Title: Mus musculus Frs2 (Fibroblast growth factor receptor substrate 2)

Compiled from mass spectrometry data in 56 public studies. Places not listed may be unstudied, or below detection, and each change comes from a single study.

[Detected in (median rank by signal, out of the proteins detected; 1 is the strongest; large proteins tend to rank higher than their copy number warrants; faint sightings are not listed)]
NIH-3T3 cells [rank 2500 of 6200 (2 studies, 1100 to 3800)]
T-cell blasts [rank 2100 of 4100 (1 study)]
C2C12 cells [rank 3900 of 7200 (1 study)]
glomerulus [rank 4000 of 7200 (2 studies, 3800 to 4100)]
cortical neurons [rank 4100 of 7700 (2 studies, 3900 to 4400)]
embryonic fibroblasts [rank 4100 of 7600 (6 studies, 3300 to 5600)]
tenocytes [rank 3900 of 6200 (1 study)]
mIMCD3 cells [rank 3800 of 5500 (1 study)]
LLC cells [rank 3800 of 5500 (1 study)]
hypothalamus [rank 4000 of 6000 (1 study)]
mini-oocytes [rank 4100 of 6000 (1 study)]
cerebral cortex [rank 4900 of 8600 (1 study)]
spermatocytes [rank 4500 of 7000 (1 study)]
pancreatic cancer cells [rank 4600 of 7100 (1 study)]
embryonic stem cells [rank 4400 of 6600 (2 studies, 3200 to 5600)]
fibroblasts [rank 4900 of 7900 (1 study)]
thalamus [rank 5200 of 8800 (1 study)]
brain [rank 5100 of 8300 (3 studies, 4700 to 5600)]
hepatoma cells [rank 5200 of 8600 (1 study)]
hippocampus [rank 5200 of 7700 (3 studies, 4400 to 5200)]
lung [rank 6000 of 9700 (1 study)]
striatum [rank 5500 of 7800 (1 study)]
ovary [rank 5500 of 7900 (1 study)]
kidney glomerulus [rank 5800 of 8800 (1 study)]

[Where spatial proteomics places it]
plasma membrane [cortical neurons, primary neurons]

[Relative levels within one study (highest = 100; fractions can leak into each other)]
fractions of 4T1 cells: small extracellular vesicles 100, motile vesicles 36, blebbisomes 21, large extracellular vesicles 20, down to 2800 g pellet 11

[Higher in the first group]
tirapazamine-resistant subline (kept in 5 µM tirapazamine) vs parental line — mouse MH22a hepatoma cells — 1.4x (n=3)

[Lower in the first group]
FOXO inhibitor vs none, both under mTOR inhibitor for 2 days — single pre-implantation mouse embryos — 1.5x (n=5)
oxaliplatin (50 uM, 48 h) vs vehicle — cultured dorsal root ganglion explants of adult wild-type mice — quantified only in Vehicle (n=4)
day 3 vs day 0 of reprogramming, wild-type — mouse embryonic fibroblasts and early iPSC colonies during reprogramming with Yamanaka factors — 3.5x (n=3)
day 3 vs day 0 of reprogramming, CYLD-deficient — mouse embryonic fibroblasts and early iPSC colonies during reprogramming with Yamanaka factors — 3.3x (n=3)
24 h 2D culture of primary hepatocytes vs whole liver — primary hepatocytes isolated from liver of adult male C57BL/6NTac mice and 2D-cultured vs liver of adult male C57BL/6NTac mice — quantified only in Liver (n=8)
early pachytene vs zygotene spermatocytes — sorted male germ cells from mouse testis — 2.5x (n=3)

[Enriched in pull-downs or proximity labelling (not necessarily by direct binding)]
APEX2-CDK3 proximity labeling vs control AAV — biotin-phenol proximity-labeled streptavidin pull-downs from AAV-infected primary mouse cortical neurons — 4.3x (n=3)
PSD95 intrabody-TurboID vs control TurboID — biotinylated proteins captured from hippocampal CA1 pyramidal neurons of mice — 2.6x (n=4)

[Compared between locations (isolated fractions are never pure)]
MoVes vs small EVs — extracellular vesicles from mouse 4T1 breast cancer cells — 2.5x lower (n=3)
nucleus vs cytosol — mouse neural stem cells — 1.8x lower (n=4)
TIS vs parental cell lysate — Mus musculus T-cell blasts — 2.5x higher (n=3)
exosomes vs parental cell lysate — Mus musculus T-cell blasts — 2.2x higher (n=3)

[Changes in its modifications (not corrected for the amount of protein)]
S155 phosphorylation (Q8C180): insulin (100 nM, 10 min) vs no insulin, in control cells — mouse 3T3-L1 adipocytes differentiated in culture — 5.9x higher (n=6)
S155 phosphorylation (Q8C180): insulin (100 nM, 10 min) vs no insulin, in chronic insulin-treated cells — mouse 3T3-L1 adipocytes differentiated in culture — 6.5x higher (n=4)
S155 phosphorylation (Q8C180): insulin (100 nM, 10 min) vs no insulin, in dexamethasone-treated cells — mouse 3T3-L1 adipocytes differentiated in culture — quantified only in dex insulin (n=4)
S155 phosphorylation (Q8C180): insulin (100 nM, 10 min) vs no insulin, in MPQ-treated cells — mouse 3T3-L1 adipocytes differentiated in culture — 2.9x higher (n=4); this study has 3 more such comparisons
S155 phosphorylation (Q8C180): HBSS starvation (1 h) vs fed DMEM, in ULK1-re-expressing cells — ULK1/ULK2 double knockout mouse embryonic fibroblasts — 3.3x lower (n=5)
S161 phosphorylation (Q8C180): insulin (100 nM, 10 min) vs no insulin, in control cells — mouse 3T3-L1 adipocytes differentiated in culture — 7.5x higher (n=6)
S161 phosphorylation (Q8C180): dexamethasone vs untreated, both insulin-stimulated — mouse 3T3-L1 adipocytes differentiated in culture — 3.5x lower (n=4)
S161 phosphorylation (Q8C180): antimycin A vs untreated, both insulin-stimulated — mouse 3T3-L1 adipocytes differentiated in culture — 3x lower (n=4)
S165 phosphorylation (Q8C180): insulin (100 nM, 10 min) vs no insulin, in dexamethasone-treated cells — mouse 3T3-L1 adipocytes differentiated in culture — quantified only in dex insulin (n=4)
S169 phosphorylation (Q8C180): HBSS starvation (1 h) vs fed DMEM, in ULK1-re-expressing cells — ULK1/ULK2 double knockout mouse embryonic fibroblasts — 1.9x lower (n=5)
S177 phosphorylation (Q8C180): insulin (100 nM, 10 min) vs no insulin, in control cells — mouse 3T3-L1 adipocytes differentiated in culture — quantified only in control insulin (n=6)
S327 phosphorylation (Q8C180): insulin stimulation vs no insulin, both untreated — 3T3-L1 adipocytes differentiated in culture from fibroblasts — 5.8x higher (n=4)
S327 phosphorylation (Q8C180): insulin (100 nM, 10 min) vs no insulin, in dexamethasone-treated cells — mouse 3T3-L1 adipocytes differentiated in culture — quantified only in dex insulin (n=4)
S327 phosphorylation (Q8C180): insulin (100 nM, 10 min) vs no insulin, in MPQ-treated cells — mouse 3T3-L1 adipocytes differentiated in culture — quantified only in MPQ insulin (n=4)
S327 phosphorylation (Q8C180): dexamethasone vs untreated, both insulin-stimulated — mouse 3T3-L1 adipocytes differentiated in culture — 2.5x higher (n=4)
S327 phosphorylation (Q8C180): antimycin A vs untreated, both insulin-stimulated — mouse 3T3-L1 adipocytes differentiated in culture — 2.3x lower (n=4)
S327 phosphorylation (UID30797): 0.1 Gy X-rays vs unirradiated, 0.5 h after irradiation — mouse IB10 embryonic stem cells — 1.9x lower (n=6)
S365 phosphorylation (Q8C180): insulin (100 nM, 10 min) vs no insulin, in control cells — mouse 3T3-L1 adipocytes differentiated in culture — 2x higher (n=6)
S365 phosphorylation (Q8C180): insulin (100 nM, 10 min) vs no insulin, in MPQ-treated cells — mouse 3T3-L1 adipocytes differentiated in culture — 1.8x higher (n=4)
S365 phosphorylation (Q8C180): chronic insulin vs untreated, both insulin-stimulated — mouse 3T3-L1 adipocytes differentiated in culture — 1.6x lower (n=4)
S365 phosphorylation (Q8C180): long-acting glucagon analogue vs vehicle, chow diet — liver of mice — 3.3x higher (n=4)
S365 phosphorylation (Q8C180): long-acting glucagon analogue vs vehicle, wild type on high-fat diet — liver of mice — 2.8x higher (n=4)
S365 phosphorylation (Q8C180): BVD-523 vs no inhibitor, Erk1 R84S, day 3 — mouse NIH3T3 cell clones stably expressing human Erk1 — 1.9x lower (n=3)
S445 phosphorylation (Q8WU20): 4OHT induction of cRAF-ErT2 (2 h) vs non-induced, both with DMSO — Erk1-knockout, Erk2-null mouse embryonic stem cells expressing analogue-sensitive Erk2 Q103A and inducible cRAF-ErT2 — 1.8x lower (n=3)
S503 phosphorylation (Q8C180): insulin stimulation vs no insulin, both untreated — 3T3-L1 adipocytes differentiated in culture from fibroblasts — 2.3x higher (n=4)
S503 phosphorylation (Q8C180): insulin (100 nM, 10 min) vs no insulin, in control cells — mouse 3T3-L1 adipocytes differentiated in culture — 4.3x higher (n=6)
S503 phosphorylation (Q8C180): insulin (100 nM, 10 min) vs no insulin, in dexamethasone-treated cells — mouse 3T3-L1 adipocytes differentiated in culture — 3.3x higher (n=4)
S503 phosphorylation (Q8C180): insulin (100 nM, 10 min) vs no insulin, in TNF-treated cells — mouse 3T3-L1 adipocytes differentiated in culture — 3.3x higher (n=4)
S503 phosphorylation (Q8C180): insulin (100 nM, 10 min) vs no insulin, in MPQ-treated cells — mouse 3T3-L1 adipocytes differentiated in culture — 5.8x higher (n=4)
S503 phosphorylation (Q8C180): insulin (100 nM, 10 min) vs no insulin, in antimycin A-treated cells — mouse 3T3-L1 adipocytes differentiated in culture — 4.1x higher (n=4)
S503 phosphorylation (Q8C180): HBSS starvation (1 h) vs fed DMEM, in ULK1-re-expressing cells — ULK1/ULK2 double knockout mouse embryonic fibroblasts — 1.7x lower (n=5)
S503 phosphorylation (Q8C180): full-length Fgfr2 overexpression vs GFP — mouse NMuMG mammary epithelial cells stably expressing the indicated construct — 2.5x higher (n=4)
S503 phosphorylation (Q8C180): Fgfr2 lacking exon 18 vs full-length Fgfr2 — mouse NMuMG mammary epithelial cells stably expressing the indicated construct — 1.8x lower (n=4)
T132 phosphorylation (Q8C180): dexamethasone vs untreated, both insulin-stimulated — mouse 3T3-L1 adipocytes differentiated in culture — 1.9x higher (n=4)
T135 phosphorylation (Q8C180): insulin (100 nM, 10 min) vs no insulin, in dexamethasone-treated cells — mouse 3T3-L1 adipocytes differentiated in culture — quantified only in dex insulin (n=4)
T138 phosphorylation (Q8C180): insulin (100 nM, 10 min) vs no insulin, in control cells — mouse 3T3-L1 adipocytes differentiated in culture — quantified only in control insulin (n=6)
T138 phosphorylation (Q8C180): insulin (100 nM, 10 min) vs no insulin, in dexamethasone-treated cells — mouse 3T3-L1 adipocytes differentiated in culture — quantified only in dex insulin (n=4)
T138 phosphorylation (Q8C180): insulin (100 nM, 10 min) vs no insulin, in MPQ-treated cells — mouse 3T3-L1 adipocytes differentiated in culture — quantified only in MPQ insulin (n=4)
T227 phosphorylation (Q8C180): HBSS starvation (1 h) vs fed DMEM, in ULK1-re-expressing cells — ULK1/ULK2 double knockout mouse embryonic fibroblasts — 1.7x lower (n=5)
T227 phosphorylation (Q8C180): pilocarpine-induced status epilepticus vs mock treatment, both 4 h after, diazepam given to both — hippocampus of adult male C57BL/6N mice — 1.6x higher (n=4)
T227 phosphorylation (Q8C180): pilocarpine-induced status epilepticus vs mock treatment, both 24 h after, diazepam given to both — hippocampus of adult male C57BL/6N mice — 1.4x higher (n=4)
T457 phosphorylation (Q8C180): TNF vs untreated, both insulin-stimulated — mouse 3T3-L1 adipocytes differentiated in culture — 2.9x higher (n=4)
T463 phosphorylation (Q8C180): HBSS starvation (1 h) vs fed DMEM, in ULK1-re-expressing cells — ULK1/ULK2 double knockout mouse embryonic fibroblasts — 3.8x lower (n=5)
Y153 phosphorylation (Q8C180): insulin (100 nM, 10 min) vs no insulin, in TNF-treated cells — mouse 3T3-L1 adipocytes differentiated in culture — 7.5x higher (n=4)
Y306 phosphotyrosine (Q8C180): Fgfr2 lacking exon 18 vs full-length Fgfr2 — mouse NMuMG mammary epithelial cells stably expressing the indicated construct — 1.7x higher (n=3)
Y349 phosphorylation (Q8C180): Fgfr2 lacking exon 18 overexpression vs GFP — mouse NMuMG mammary epithelial cells stably expressing the indicated construct — quantified only in Fgfr2-dE18 (n=4)